## RCC2 (Regulator of chromosome condensation 2) in Felis catus

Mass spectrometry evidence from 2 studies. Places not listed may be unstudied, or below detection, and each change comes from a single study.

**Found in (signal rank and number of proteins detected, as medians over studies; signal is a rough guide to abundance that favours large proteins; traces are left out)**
oocytes — #1300 of 3200 (1 study)
renal cortex — #1300 of 2600 (1 study)
renal medulla — #1700 of 2400 (1 study)